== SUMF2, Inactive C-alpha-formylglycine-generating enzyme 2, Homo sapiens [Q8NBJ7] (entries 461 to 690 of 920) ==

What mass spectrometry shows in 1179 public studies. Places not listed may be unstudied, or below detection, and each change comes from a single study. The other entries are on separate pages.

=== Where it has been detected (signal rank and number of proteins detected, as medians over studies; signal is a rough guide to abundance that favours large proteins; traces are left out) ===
mature monocyte-derived dendritic cells (Homo sapiens with human herpesvirus 1)  no. 1800 of 3800 (1 study)
A549-hACE2 cells  no. 2400 of 6700 (1 study)
RMG-1 cells  no. 1500 of 2500 (1 study)
AC16 cells (Homo sapiens with Severe acute respiratory syndrome coronavirus 2)  no. 1900 of 4400 (1 study)
Caco-2 cells  no. 2100 of 5200 (5 studies, 1500 to 3500)
monocytes (Homo sapiens with Zika virus)  no. 1600 of 2800 (1 study)
peripheral blood AML blasts  no. 2200 of 5500 (1 study)
SD-1 cells  no. 2200 of 5700 (1 study)
adipose-derived stem cells  no. 1600 of 3100 (1 study)
SUM159PT cells  no. 2200 of 5600 (5 studies, 1600 to 3400)
MIA PaCa-2 cells  no. 2300 of 6100 (9 studies, middle half 2200 to 2500)
PeTa cells  no. 1800 of 3700 (1 study)
MDA-MB-435 cells  no. 1300 of 2000 (1 study)
T cells  no. 1900 of 4100 (4 studies, 1400 to 2500)
esophageal epithelium  no. 1500 of 2500 (1 study)
HEK293 cells  no. 2400 of 6400 (41 studies, middle half 1800 to 2900)
VM-Cub-1 cells  no. 1400 of 2400 (1 study)
U1 cells (Homo sapiens with Human immunodeficiency virus 1)  no. 2400 of 6400 (1 study)
air-liquid interface bronchial epithelial cultures (Homo sapiens with Rhinovirus C)  no. 1300 of 1900 (1 study)
mature monocyte-derived dendritic cells (Homo sapiens with human herpesvirus 2)  no. 1800 of 3800 (1 study)
colorectal adenoma  no. 2100 of 5200 (2 studies, 1300 to 3000)
dermal microvascular endothelial cells  no. 2400 of 6700 (2 studies, 1400 to 3400)
hepatic progenitor cells  no. 1700 of 3400 (1 study)
pancreatic ductal adenocarcinoma xenograft (Homo sapiens with Mus musculus)  no. 1600 of 2800 (1 study)
anterior lens capsule  no. 2200 of 5500 (1 study)
kidney organoids  no. 1800 of 3800 (2 studies, 1700 to 2000)
induced regulatory T cells  no. 1800 of 3500 (1 study)
fibroblastic foci  no. 1500 of 2700 (1 study)
induced hepatocytes  no. 2300 of 5900 (1 study)
NCI-H1568 cells  no. 2500 of 7200 (1 study)
UM-UC-3 cells  no. 1900 of 4100 (2 studies, 1700 to 2100)
SK-N-BE(2) cells  no. 2400 of 6600 (2 studies, 1700 to 3100)
femoral artery  no. 1800 of 3600 (1 study)
urinary bladder  no. 2000 of 4600 (1 study)
colorectal cancer organoids  no. 2400 of 6300 (2 studies, 760 to 4000)
A549-hACE2 cells (Homo sapiens with Severe acute respiratory syndrome coronavirus 2)  no. 2500 of 6700 (1 study)
HT-29 cells  no. 2600 of 7500 (5 studies, 1500 to 3300)
NUGC cells  no. 1400 of 2200 (1 study)
GSC456 glioblastoma stem cells  no. 2500 of 7000 (1 study)
SupT1 cells  no. 1400 of 2300 (1 study)
H1688 cells  no. 1400 of 2200 (1 study)
cancer cell lines  no. 2500 of 6900 (2 studies, 2000 to 3000)
WaGa cells (Homo sapiens with Merkel cell polyomavirus)  no. 1900 of 4200 (1 study)
CFPAC-1 cells  no. 1400 of 2100 (1 study)
monocyte-derived mature dendritic cells (Homo sapiens with Human alphaherpesvirus 2)  no. 1900 of 3900 (1 study)
RPTEC/TERT1 cells  no. 1800 of 3300 (2 studies, 1700 to 1800)
MCF-7 cells  no. 2100 of 4600 (26 studies, middle half 1700 to 2600)
skull  no. 2000 of 4200 (2 studies, 1800 to 2100)
CD34+ hematopoietic stem/progenitor cells  no. 2600 of 7000 (1 study)
HT-1080 cells  no. 2500 of 6600 (4 studies, 2000 to 2700)
PLB-985 cells  no. 2400 of 5900 (1 study)
mature monocyte-derived dendritic cells  no. 1900 of 3800 (1 study)
VCaP cells  no. 2400 of 6300 (2 studies, 2100 to 2700)
SK-OV-3 cells  no. 2000 of 4400 (4 studies, 960 to 2500)
Flp-In T-REx 293 cells  no. 2800 of 8300 (1 study)
SET-2 cells  no. 2400 of 5900 (1 study)
neuroepithelial stem cells  no. 1800 of 3200 (1 study)
SK-HEP-1 cells  no. 1900 of 3600 (1 study)
tonsil  no. 2200 of 5000 (1 study)
ascending colon  no. 1500 of 2300 (1 study)
H1944 cells  no. 1600 of 2700 (1 study)
exocrine pancreas parenchyma  no. 1600 of 2500 (1 study)
giant cell tumor of bone cells  no. 2600 of 7000 (1 study)
LX-2 cells  no. 2700 of 7300 (2 studies)
HEK293A cells  no. 2100 of 4400 (1 study)
IMR-32 cells  no. 1800 of 3200 (1 study)
imBMEP-A cells  no. 1900 of 3500 (1 study)
alveolar type 2 epithelial cells  no. 1600 of 2600 (1 study)
HGEK-16 gingival keratinocytes (Homo sapiens with Aggregatibacter aphrophilus with Aggregatibacter actinomycetemcomitans)  no. 1800 of 3300 (1 study)
CD3+ T cells  no. 1800 of 3100 (1 study)
Hs 766T cells  no. 1700 of 2700 (1 study)
iPSC-derived cardiomyocytes  no. 2200 of 4600 (6 studies, 1200 to 2800)
sonicate fluid  no. 1700 of 2700 (1 study)
NT2-D1 cells  no. 2200 of 4800 (1 study)
CD8+ CAR-T cells  no. 2600 of 6400 (1 study)
liver spheroids  no. 2500 of 5900 (1 study)
mammary epithelial and breast cancer cell lines  no. 2100 of 4300 (1 study)
peripheral blood mononuclear cells  no. 2600 of 6300 (3 studies, 1500 to 3800)
pancreatic stellate cells  no. 1700 of 2600 (2 studies, 490 to 2800)
HPAC cells  no. 2100 of 4300 (2 studies, 1600 to 2600)
frontal cortex  no. 2100 of 4100 (1 study)
osteosarcoma cells  no. 2700 of 7100 (1 study)
C-28/I2 cells  no. 2000 of 3800 (1 study)
triple-negative breast cancer cells  no. 1600 of 2300 (1 study)
Ishikawa cells  no. 2400 of 5400 (2 studies, 1100 to 3600)
breast  no. 2100 of 4200 (4 studies, 970 to 2800)
A549-ACE2 cells (Homo sapiens with Severe acute respiratory syndrome coronavirus 2)  no. 2500 of 5700 (3 studies, 2300 to 3700)
ChiPS4 cells  no. 2000 of 3900 (1 study)
sputum  no. 1700 of 2600 (1 study)
K562 cells  no. 2600 of 6100 (21 studies, middle half 1600 to 3200)
skeletal muscle myotubes  no. 1900 of 3400 (2 studies, 1800 to 2100)
HEL cells  no. 2400 of 5500 (1 study)
gingival fibroblasts (Homo sapiens with Human alphaherpesvirus 1)  no. 2400 of 5200 (1 study)
ALL-SIL cells  no. 1900 of 3300 (1 study)
HPDE cells  no. 1700 of 2500 (1 study)
cerebral organoids  no. 2700 of 6500 (6 studies, 1100 to 4600)
A549-ACE2 cells  no. 2500 of 5700 (3 studies, 2500 to 3600)
COR-L24 cells  no. 3100 of 8500 (1 study)
SUIT-2 cells  no. 1700 of 2500 (1 study)
mesangial cells  no. 2800 of 6800 (1 study)
NCI-H838 cells  no. 1900 of 3100 (1 study)
A549-ACE2 cells (Homo sapiens with Severe acute respiratory syndrome-related coronavirus)  no. 2500 of 5700 (1 study)
RKO cells  no. 2800 of 7000 (5 studies, 1700 to 4500)
activated CD4+ T cells  no. 2000 of 3400 (1 study)
SK-N-BE(2)-C cells  no. 2300 of 4700 (1 study)
induced pluripotent stem cells  no. 2900 of 7500 (14 studies, middle half 2200 to 3500)
HGEK-16 gingival keratinocytes  no. 1900 of 3100 (1 study)
Huh7 cells (Homo sapiens with SARS coronavirus)  no. 2700 of 6500 (1 study)
memory T cells  no. 2500 of 5500 (1 study)
epidermal keratinocytes  no. 2000 of 3400 (2 studies, 1600 to 2400)
LM2 cells  no. 2900 of 7400 (1 study)
HFFF-TERT fibroblasts  no. 2800 of 6900 (2 studies, 2200 to 3500)
CCRF-CEM cells  no. 2100 of 3600 (1 study)
naive T cells  no. 2500 of 5400 (1 study)
KM12 cells  no. 2800 of 6700 (1 study)
ACHN cells  no. 2000 of 3400 (1 study)
UPMD2 cells  no. 1900 of 3200 (1 study)
placenta barrier model  no. 2900 of 7000 (1 study)
meninges  no. 1900 of 3100 (1 study)
N/TERT keratinocytes  no. 2400 of 4700 (1 study)
SCC61 cells  no. 2000 of 3300 (1 study)
RCC4 cells  no. 2800 of 6300 (1 study)
thymus  no. 1900 of 3100 (1 study)
fibroblasts (Homo sapiens with Murine respirovirus)  no. 3000 of 7300 (1 study)
embryonic stem cells  no. 2900 of 7100 (6 studies, 1500 to 5700)
HFFF-TERT fibroblasts (Homo sapiens with Vaccinia virus)  no. 2900 of 6900 (2 studies, 2400 to 3500)
2102Ep cells  no. 2000 of 3200 (1 study)
A1847 cells  no. 2300 of 4400 (1 study)
HFF-1 cells (Homo sapiens with Monkeypox virus)  no. 1900 of 3000 (1 study)
SCaBER cells  no. 2600 of 5400 (1 study)
HGEK-16 gingival keratinocytes (Homo sapiens with Aggregatibacter aphrophilus)  no. 2000 of 3300 (1 study)
SW1990 cells  no. 3000 of 7000 (1 study)
HFFF-TERT fibroblasts (Homo sapiens with human cytomegalovirus)  no. 2700 of 5800 (1 study)
hematopoietic stem cells  no. 2100 of 3500 (1 study)
Huh7 xenograft tumor (Homo sapiens with Mus musculus)  no. 2400 of 4400 (1 study)
skin  no. 2100 of 3600 (8 studies, middle half 1900 to 2400)
D283 Med cells  no. 3500 of 9600 (1 study)
glioblastoma tumor  no. 2000 of 3100 (1 study)
BLM cells  no. 3200 of 7700 (1 study)
MEL202 R625G-DEG cells  no. 3200 of 7900 (1 study)
cortical organoids  no. 2500 of 4900 (3 studies, 2400 to 3600)
BE(2)-C cells  no. 3100 of 7400 (1 study)
ML-2 cells  no. 2800 of 5800 (1 study)
CaOV3 cells  no. 2600 of 5000 (1 study)
iris  no. 1900 of 2800 (1 study)
retinal pigment epithelium  no. 3100 of 7100 (1 study)
telencephalic organoids  no. 2800 of 5900 (1 study)
SKOV3-IP1 cells  no. 2900 of 6300 (1 study)
pleura  no. 2700 of 5500 (1 study)
WPMY-1 cells  no. 2000 of 3100 (1 study)
PL-21 cells  no. 2800 of 5700 (1 study)
blood platelets  no. 2400 of 4100 (1 study)
cerebral cortex  no. 2700 of 5500 (3 studies, 2600 to 3700)
KM12C cells  no. 3100 of 6800 (1 study)
JeKo-1 cells  no. 2800 of 5500 (1 study)
colon organoids  no. 2200 of 3300 (3 studies, 1500 to 2700)
high-grade glioma  no. 2500 of 4600 (1 study)
H226 cells  no. 2100 of 3100 (1 study)
fibroblasts (Homo sapiens with Human betaherpesvirus 5)  no. 3100 of 6900 (1 study)
SKM-1 cells  no. 2900 of 6000 (1 study)
OKF6/TERT1 cells  no. 2400 of 4100 (1 study)
A673 cells  no. 2900 of 5900 (2 studies, 2100 to 3700)
HGEK-16 gingival keratinocytes (Homo sapiens with Aggregatibacter actinomycetemcomitans)  no. 2200 of 3300 (1 study)
brain  no. 2700 of 5100 (3 studies, 1900 to 3100)
Caki-2 cells  no. 2200 of 3300 (1 study)
proximal tubular epithelial cells  no. 3000 of 6400 (1 study)
MUTZ-3 cells  no. 2500 of 4200 (1 study)
iPSC-derived neurons  no. 3200 of 6900 (5 studies, 1800 to 3600)
LNCaP AI cells  no. 3100 of 6700 (1 study)
SNU-C5 cells (Homo sapiens with Escherichia coli)  no. 3700 of 9100 (1 study)
1BR3-hTERT cells  no. 3300 of 7400 (1 study)
cardiac microtissue  no. 2200 of 3300 (1 study)
MEG-01 cells  no. 3300 of 7300 (2 studies, 3100 to 3500)
transplanted colon organoids  no. 2700 of 4700 (1 study)
iPSC-derived midbrain progenitor cells  no. 3200 of 6700 (1 study)
SK-MEL-147 cells  no. 3500 of 8000 (1 study)
synovial membrane  no. 3300 of 7000 (1 study)
HFFF2 cells (Homo sapiens with Human betaherpesvirus 5)  no. 3200 of 6800 (1 study)
MOLT-4 cells  no. 2900 of 5600 (2 studies, 2700 to 3200)
HFF cells infected with parasites (Toxoplasma gondii with Homo sapiens)  no. 2500 of 4000 (1 study)
lymphoblastoid cells  no. 2400 of 3600 (2 studies, 1900 to 2900)
pluripotent stem cells  no. 3000 of 5600 (1 study)
trophectoderm-like cells  no. 3700 of 8600 (1 study)
LM3 cells  no. 2900 of 5300 (1 study)
OCI-AML5 cells  no. 3100 of 5900 (1 study)
143B cells  no. 2700 of 4500 (1 study)
SNU-C5 cells  no. 3600 of 8000 (1 study)
neural progenitor cells  no. 3400 of 7300 (3 studies, 3200 to 3500)
LUHMES cells  no. 2700 of 4700 (2 studies, 2500 to 3000)
limbal epithelial stem cells  no. 2600 of 4100 (1 study)
SeAx cells  no. 2400 of 3500 (1 study)
blood neutrophils  no. 2400 of 3700 (4 studies, 1800 to 3200)
mammary xenograft tumor (Homo sapiens with Mus musculus)  no. 3600 of 8100 (1 study)
RS4;11 cells  no. 3100 of 5800 (1 study)
HFFF-TERT fibroblasts (Homo sapiens with Human betaherpesvirus 5)  no. 3400 of 7000 (2 studies, 2500 to 4300)
intracellular in epithelial cells (Pseudomonas aeruginosa with Homo sapiens)  no. 2600 of 4200 (1 study)
hippocampus  no. 2900 of 5000 (2 studies, 2700 to 3000)
paraganglioma  no. 2400 of 3500 (1 study)
fibroblasts (Homo sapiens with human cytomegalovirus)  no. 3300 of 6600 (1 study)
LOUCY cells  no. 2500 of 3600 (1 study)
OCI-Ly1 cells  no. 3700 of 7900 (1 study)
perirhinal cortex  no. 2900 of 4900 (1 study)
NBL-S cells  no. 2600 of 3900 (1 study)
rectal cancer  no. 2600 of 4000 (1 study)
neurons  no. 3200 of 5800 (1 study)
double-positive cells  no. 3200 of 5800 (1 study)
CA1 region of hippocampus  no. 3100 of 5300 (1 study)
HaCaT cells (Homo sapiens with Human alphaherpesvirus 1)  no. 3400 of 6600 (1 study)
neutrophils  no. 3000 of 5000 (1 study)
iPSC-derived neural cells  no. 3800 of 8300 (1 study)
HAP1 cells  no. 3600 of 7100 (9 studies, middle half 2800 to 4100)
embryoid bodies  no. 3600 of 7200 (1 study)
GP2d cells  no. 3400 of 6200 (1 study)
OCI-AML2 cells  no. 3400 of 6100 (1 study)
HEL92.1.7 cells  no. 3300 of 5800 (1 study)
SIG-M5 cells  no. 3300 of 5800 (1 study)
ovarian clear cell carcinoma cells  no. 3500 of 6100 (1 study)
stem cell-derived cerebral organoids  no. 3300 of 5600 (1 study)
NIH:OVCAR-3 cells  no. 3200 of 4900 (1 study)
naive pluripotent stem cells  no. 3000 of 4300 (1 study)
EOL-1 cells  no. 3500 of 5900 (1 study)
KBM-7 cells  no. 4000 of 7500 (1 study)
Ramos cells  no. 3900 of 6800 (1 study)
cardiac organoids  no. 3800 of 6600 (1 study)
cultured breast cell line  no. 3900 of 6900 (1 study)
left ventricle  no. 3900 of 6700 (2 studies, 3100 to 4600)
brain organoids (Homo sapiens with Oropouche virus)  no. 3400 of 5200 (1 study)
K029A cells  no. 3800 of 6300 (1 study)
SK-N-BE(2) cells (Homo sapiens with Human alphaherpesvirus 3)  no. 3600 of 5600 (1 study)
myocardium  no. 3700 of 6000 (1 study)